# Lipid composition of liver from wild-type C57BL/6J mice (negative-mode lipidomics)

Livers from young adult male C57BL/6J mice were extracted and analysed by reversed-phase LC-MS/MS in negative ion mode, with lipids annotated by MS-DIAL 4. Negative mode captures phosphatidylethanolamines, phosphatidylinositols, ceramides, free fatty acids and conjugated bile acids.

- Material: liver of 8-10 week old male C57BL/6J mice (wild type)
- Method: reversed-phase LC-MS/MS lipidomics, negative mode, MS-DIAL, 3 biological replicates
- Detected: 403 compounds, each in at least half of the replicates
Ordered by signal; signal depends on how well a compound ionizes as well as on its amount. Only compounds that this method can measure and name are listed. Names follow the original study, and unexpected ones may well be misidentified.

| rank | molecule |
| --- | --- |
| 1 | PE 16:0_22:6 |
| 2 | PI 18:0_20:4 |
| 3 | PE 18:0_20:4 |
| 4 | FA 16:0 |
| 5 | Cer 18:1;O2/24:1 |
| 6 | PC 16:0_18:2 |
| 7 | PC 16:0_22:6 |
| 8 | PC 16:0_18:1 |
| 9 | Cer 18:1;O2/24:0 |
| 10 | PE 18:0_22:6 |
| 11 | FA 18:1 |
| 12 | FA 18:2 |
| 13 | PE 18:1_22:6 |
| 14 | PE 16:0_20:4 |
| 15 | LPC 16:0 |
| 16 | PE 18:1_20:4 |
| 17 | CL 18:2_18:2_18:2_18:2 |
| 18 | Cer 18:1;O2/22:0 |
| 19 | SM 18:1;O2/24:0 |
| 20 | Cer 18:1;O2/23:0 |
| 21 | FA 22:6 |
| 22 | PC 18:0_18:2 |
| 23 | PI 16:0_20:4 |
| 24 | PE 18:1_18:2 |
| 25 | PI 18:0_20:3 |
| 26 | PE 16:0_18:2 |
| 27 | PI 18:1_20:4 |
| 28 | PC 16:0_20:4 |
| 29 | PS 18:0_22:6 |
| 30 | PC 18:0_22:6 |
| 31 | PE 18:0_18:2 |
| 32 | PC 18:2_18:2 |
| 33 | PC 16:0_20:3 |
| 34 | PC 16:0_20:5 |
| 35 | CL 18:1_18:2_18:2_18:2 |
| 36 | LPC 18:0 |
| 37 | PC 18:1_18:2 |
| 38 | Taurohyocholic acid |
| 39 | PC 18:0_20:4 |
| 40 | PE 18:1_20:5 |
| 41 | PC 18:0_20:3 |
| 42 | PG 22:6_22:6 |
| 43 | PE 18:0_20:5 |
| 44 | PI 18:1_18:2 |
| 45 | PE 16:0_20:5 |
| 46 | PI 16:0_18:2 |
| 47 | PS 16:0_22:6 |
| 48 | SM 18:1;O2/24:1 |
| 49 | PI 18:0_20:5 |
| 50 | PG 16:0_18:1 |
| 51 | PI 18:0_22:6 |
| 52 | PE 16:1_22:6 |
| 53 | PC 16:0_16:0 |
| 54 | FA 20:5 |
| 55 | PC 18:0_18:1 |
| 56 | FA 20:4 |
| 57 | SM 18:1;O2/22:0 |
| 58 | PE 18:0_20:3 |
| 59 | CL 18:2_18:2_18:2_20:3 |
| 60 | PS 18:0_20:4 |
| 61 | PC 18:2_20:4 |
| 62 | PC 18:1_22:6 |
| 63 | SM 18:1;O2/16:0 |
| 64 | PC 18:1_20:4 |
| 65 | PC 18:1_20:5 |
| 66 | CL 18:2_18:2_18:2_20:5 |
| 67 | PC 16:0_16:1 |
| 68 | PE 18:2_22:6 |
| 69 | HexCer 18:1;O2/24:0 |
| 70 | PI 18:0_18:2 |
| 71 | PE 18:2_18:2 |
| 72 | LPE 18:0 |
| 73 | SM 18:1;O2/23:0 |
| 74 | PI 16:0_22:6 |
| 75 | CL 18:1_18:2_18:1_18:2 |
| 76 | LPI 18:0 |
| 77 | PC 16:1_18:2 |
| 78 | LPC 18:2 |
| 79 | LPE 16:0 |
| 80 | PG 16:0_18:2 |
| 81 | CL 16:1_18:2_18:2_18:2 |
| 82 | FA 16:1 |
| 83 | PE O-16:1/20:4 |
| 84 | CL 40:3_34:7 |
| 85 | PG 18:0_18:2 |
| 86 | PE 18:1_20:3 |
| 87 | PS 18:0_20:5 |
| 88 | PE 18:0_22:5 |
| 89 | PC 18:0_20:5 |
| 90 | FA 22:5 |
| 91 | PI 17:0_20:4 |
| 92 | PC 18:1_20:3 |
| 93 | Cer 18:1;O2/16:0 |
| 94 | PE 16:0_18:1 |
| 95 | PI 18:0_22:5 |
| 96 | PE O-16:1/22:5 |
| 97 | Cer 18:2;O2/24:1 |
| 98 | FA 18:3 |
| 99 | PS 16:0_20:4 |
| 100 | Cer 18:1;O2/25:0 |
| 101 | PC 16:0_18:3 |
| 102 | Cholesterol sulfate |
| 103 | PE 20:1_18:2 |
| 104 | LPC 18:1 |
| 105 | beta-Muricholic acid |
| 106 | Cer 17:1;O2/24:1 |
| 107 | PE O-16:1/22:6 |
| 108 | PE 17:0_20:4 |
| 109 | Taurocholic acid |
| 110 | LPI 20:4 |
| 111 | CL 18:1_18:2_18:2_20:3 |
| 112 | LPE 18:1 |
| 113 | PE 19:0_20:4 |
| 114 | FA 20:3 |
| 115 | PS 18:0_20:3 |
| 116 | PE 18:0_18:1 |
| 117 | CL 16:1_18:1_18:2_18:2 |
| 118 | PC 18:2_18:3 |
| 119 | PS 18:0_18:1 |
| 120 | FA 20:1 |
| 121 | PG 18:1_22:6 |
| 122 | PC 17:0_18:2 |
| 123 | CL 18:2_18:2_18:2_22:5 |
| 124 | PG 18:2_22:6 |
| 125 | PE O-18:1/22:6 |
| 126 | PC 20:0_18:2 |
| 127 | PI 16:0_20:5 |
| 128 | PC 15:0_18:2 |
| 129 | HexCer 18:1;O2/23:0 |
| 130 | PC 18:1_18:1 |
| 131 | LPC 22:6 |
| 132 | PE 18:1_22:5 |
| 133 | PI 18:1_20:5 |
| 134 | LPC 20:4 |
| 135 | PE O-18:1/20:4 |
| 136 | PC 19:0_18:2 |
| 137 | Cer 18:2;O2/22:0 |
| 138 | HexCer 18:1;O2/24:1 |
| 139 | HexCer 18:1;O2/22:0 |
| 140 | SM 18:1;O2/24:2 |
| 141 | LPE 20:4 |
| 142 | Cer 18:1;O2/22:1 |
| 143 | LPE 22:6 |
| 144 | PE 16:1_18:2 |
| 145 | PC 16:0_18:0 |
| 146 | SM 43:1;O2 |
| 147 | Cer 17:1;O2/22:0 |
| 148 | CL 18:2_18:2_18:2_18:3 |
| 149 | PE 20:0_20:4 |
| 150 | Cer 18:1;O2/20:0 |
| 151 | PI 19:0_20:4 |
| 152 | PC 18:0_20:2 |
| 153 | CL 16:1_18:2_18:2_20:5 |
| 154 | OxPC 16:0_18:2+1O |
| 155 | PE 17:0_22:6 |
| 156 | PC 17:1_18:2 |
| 157 | PS 18:0_18:2 |
| 158 | Cer 18:2;O2/25:0 |
| 159 | PS 18:0_22:5 |
| 160 | FA 20:2 |
| 161 | Taurochenodeoxycholic acid |
| 162 | PE O-18:2/22:6 |
| 163 | CL 18:2_18:2_18:2_22:6 |
| 164 | PS 18:1_22:6 |
| 165 | PC 17:0_20:4 |
| 166 | PE 17:0_18:2 |
| 167 | PC 20:1_18:2 |
| 168 | SM 16:0;O2/22:1 |
| 169 | PC 24:0_20:4 |
| 170 | PI 18:1_22:6 |
| 171 | PS 16:0_20:5 |
| 172 | PE 15:0_22:6 |
| 173 | PG 22:5_22:6 |
| 174 | SM 18:1;O2/22:1 |
| 175 | SM 17:1;O2/24:1 |
| 176 | PE 20:1_22:6 |
| 177 | PG 18:1_18:2 |
| 178 | Cer-NP t18:0/24:0 |
| 179 | PE 18:0_20:2 |
| 180 | PE 17:0_20:5 |
| 181 | PC 17:0_22:6 |
| 182 | PC 18:0_22:5 |
| 183 | PS 39:3 |
| 184 | PE 20:0_18:2 |
| 185 | PS 40:9 |
| 186 | SM 39:1;O2 |
| 187 | HexCer 18:1;O2/16:0 |
| 188 | PS 18:0_20:5;O3 |
| 189 | Cer 18:1;O2/18:0 |
| 190 | PS 17:0_22:6 |
| 191 | LPI 16:0 |
| 192 | PE O-18:2/22:5 |
| 193 | PC 16:0_17:1 |
| 194 | PE 17:1_22:6 |
| 195 | PE O-18:1/22:5 |
| 196 | PE 17:1_20:4 |
| 197 | FA 22:4 |
| 198 | PE 20:0_22:6 |
| 199 | OxPE 16:0_22:6+1O |
| 200 | PE 19:0_18:2 |
| 201 | FA 17:1 |
| 202 | SM 41:1;O2 |
| 203 | PC 20:1_22:6 |
| 204 | PE 19:0_22:6 |
| 205 | PE O-16:1/18:2 |
| 206 | FA 24:5 |
| 207 | PS 17:0_20:4 |
| 208 | PE 20:2_22:6 |
| 209 | LPE 18:2 |
| 210 | LPI 20:3 |
| 211 | PC 20:0_20:4 |
| 212 | PI 18:1_22:5 |
| 213 | FA 22:1 |
| 214 | PG 18:1_18:1 |
| 215 | PE 16:1_20:5 |
| 216 | PC 17:0_18:1 |
| 217 | PE 16:0_16:1 |
| 218 | LPC 17:0 |
| 219 | PI 18:0_22:4 |
| 220 | OxPC 18:1_18:2+1O |
| 221 | Cer 18:0;O3/24:1 |
| 222 | FA 24:1 |
| 223 | PC O-18:1/16:0 |
| 224 | PE 18:0_22:1 |
| 225 | PC 17:1_20:4 |
| 226 | LPG 22:6 |
| 227 | PE 18:1_20:1 |
| 228 | LPC 16:1 |
| 229 | PI 19:1_20:4 |
| 230 | LPS 22:6 |
| 231 | PC 19:0_20:4 |
| 232 | PC O-26:1/22:6 |
| 233 | LPI 18:1 |
| 234 | LPS 18:0 |
| 235 | PC 18:1_22:5 |
| 236 | FA 24:6 |
| 237 | PC 20:0_22:6 |
| 238 | PI 16:1_18:2 |
| 239 | PE 18:0_20:1 |
| 240 | Cer 41:0;O3 |
| 241 | PI 18:0_18:1 |
| 242 | PG 18:0_22:6 |
| 243 | OxPC 16:0_18:2+2O |
| 244 | PE 19:1_20:4 |
| 245 | Cholic acid |
| 246 | PC 16:2_18:2 |
| 247 | PS 18:1_18:2 |
| 248 | Cer 18:1;O2/26:0 |
| 249 | CL 16:1_16:1_18:2_18:2 |
| 250 | CL 33:0_41:12 |
| 251 | PE 20:3_22:6 |
| 252 | PS 16:0_18:2 |
| 253 | LPC 20:3 |
| 254 | PE O-20:1/22:6 |
| 255 | PE 18:0_24:5 |
| 256 | PE O-16:1/20:5 |
| 257 | PI 20:0_20:4 |
| 258 | PC 17:1_22:6 |
| 259 | PG 18:0_18:1 |
| 260 | PE 17:1_18:2 |
| 261 | PC 19:0_22:6 |
| 262 | Cer 20:2;O2/24:0 |
| 263 | CL 14:0_18:2_18:2_18:2 |
| 264 | Cer 18:0;O2/16:0 |
| 265 | SM 42:1;O2 |
| 266 | LPC 20:5 |
| 267 | SM 41:2;O2 |
| 268 | CL 16:0_18:2_18:0_18:2 |
| 269 | LPA 16:0 |
| 270 | PG 18:0_20:4 |
| 271 | OxPC 16:0_22:6+1O |
| 272 | PC 19:0_18:1 |
| 273 | PI O-42:10 |
| 274 | PS 19:0_20:4 |
| 275 | HexCer 42:1;O2 |
| 276 | LPC 20:0 |
| 277 | PE 18:3_22:6 |
| 278 | PE O-18:2/20:5 |
| 279 | PE 22:1_18:2 |
| 280 | PS 19:0_22:6 |
| 281 | PS 40:8 |
| 282 | LPE 20:5 |
| 283 | PE 17:0_22:5 |
| 284 | SM 15:2;O2/19:0 |
| 285 | OxPE 18:1_20:3+1O |
| 286 | PG 18:1_20:5 |
| 287 | PG 20:5_22:6 |
| 288 | HexCer 43:1;O2 |
| 289 | PC 19:1_18:2 |
| 290 | PS 20:4_20:4 |
| 291 | PE O-20:1/22:5 |
| 292 | CL 32:2_36:3 |
| 293 | LPC 19:0 |
| 294 | SM 33:1;O2 |
| 295 | PI 18:2_20:5 |
| 296 | FA 19:1 |
| 297 | PS 20:4_22:6 |
| 298 | PE O-18:3_22:6 |
| 299 | PC 17:0_20:3 |
| 300 | CL 36:4_42:11 |
| 301 | PC O-16:0/20:4 |
| 302 | PE O-18:1_20:5 |
| 303 | PC O-18:1/20:4 |
| 304 | PA 16:0_18:2 |
| 305 | PI 17:0_22:6 |
| 306 | PE O-20:1_20:4 |
| 307 | PI 17:1_20:4 |
| 308 | OxPC 16:0_20:4+1O |
| 309 | SM 44:2;O2 |
| 310 | FA 18:4 |
| 311 | PC 20:1_20:3 |
| 312 | PG 20:2_22:6 |
| 313 | PC 16:0_24:1 |
| 314 | PC 24:0_18:2 |
| 315 | HexCer 38:1;O2 |
| 316 | LPC 15:0 |
| 317 | Cer 18:0;O3/22:0 |
| 318 | PI 17:0_18:1 |
| 319 | CL 34:4_36:4 |
| 320 | PC 22:1_18:2 |
| 321 | LPC 20:1 |
| 322 | PE 17:0_18:1 |
| 323 | HexCer 41:1;O2 |
| 324 | PG 16:0_22:6 |
| 325 | LPI 18:2 |
| 326 | PE 19:0_20:5 |
| 327 | LPS 20:4 |
| 328 | PI 17:0_20:5 |
| 329 | Cer 18:2;O2/16:0 |
| 330 | PE 19:1_18:2 |
| 331 | OxPC 18:0_20:3;O |
| 332 | HexCer 42:0;O3 |
| 333 | PE O-20:3/22:6 |
| 334 | Cer 18:2;O2/24:2 |
| 335 | PI 19:0_18:2 |
| 336 | OxPE 16:0_18:2+1O |
| 337 | SM 43:2;O2 |
| 338 | PE 16:0_16:0 |
| 339 | PC O-16:0/16:0 |
| 340 | PC 20:2_22:6 |
| 341 | OxPC 18:0_22:5;O |
| 342 | Cer 19:0;O3/24:0 |
| 343 | PE 15:0_18:2 |
| 344 | SM 42:1;O3 |
| 345 | PG 18:2_18:2 |
| 346 | Cer 16:1;O2/24:2 |
| 347 | LPI 22:6 |
| 348 | LPE 17:0 |
| 349 | PI 18:0_20:2 |
| 350 | PC O-16:1/20:4 |
| 351 | PI O-18:1/20:4 |
| 352 | PE 18:1_22:1 |
| 353 | HexCer 42:3;O2 |
| 354 | FA 23:0 |
| 355 | PE O-18:0_22:5 |
| 356 | PC 20:0_20:3 |
| 357 | PS 37:5 |
| 358 | OxPE 18:1_18:2+1O |
| 359 | PE 14:0_18:2 |
| 360 | LPI 20:5 |
| 361 | LPC 22:5 |
| 362 | Cer 17:1;O2/16:0 |
| 363 | PC 18:0_24:5 |
| 364 | OxPS 18:0_22:6+1O |
| 365 | PE O-16:1/22:1 |
| 366 | OxPE 18:1_22:5;O |
| 367 | LPS 16:0 |
| 368 | LPC 20:2 |
| 369 | PG 16:0_16:1 |
| 370 | HexCer 16:0;O3/26:1;O |
| 371 | FA 22:2 |
| 372 | LPC 18:3 |
| 373 | PG 16:1_22:6 |
| 374 | LPE 16:1 |
| 375 | Cer 18:1;O2/24:3 |
| 376 | OxPI 18:0_20:5;O |
| 377 | LPE O-20:0 |
| 378 | PG 18:3_22:6 |
| 379 | LPE 20:1 |
| 380 | PI 41:5 |
| 381 | FA 24:2 |
| 382 | PA 18:2_18:2 |
| 383 | OxPC 18:0_18:2+2O |
| 384 | HexCer 40:2;O2 |
| 385 | LPG 18:1 |
| 386 | PE O-18:0/20:1 |
| 387 | LPG 18:2 |
| 388 | LPE 22:5 |
| 389 | PI 16:0_16:2 |
| 390 | PI 16:1_20:5 |
| 391 | PI 40:9 |
| 392 | PG 18:1_20:2 |
| 393 | PC O-18:1_18:2 |
| 394 | PC 18:2_24:5 |
| 395 | LPI 22:5 |
| 396 | OxPC 18:1_18:2+2O |
| 397 | OxPI 18:0_18:3;O |
| 398 | PI 19:1_20:5 |
| 399 | OxPE 16:0_18:2+2O |
| 400 | DLCL 32:0 |
| 401 | FA 26:5 |
| 402 | PI 42:5 |
| 403 | Cer 18:1;O2/24:5 |

PE 16:0_22:6 and PI 18:0_20:4 lead the list, reflecting the liver's DHA- and arachidonate-rich membranes. Taurine-conjugated bile acids, including taurohyocholic and taurocholic acid, and beta-muricholic acid are detected; muricholic acids are characteristic of mouse bile. Very-long-chain ceramides such as Cer 18:1;O2/24:1 are also prominent.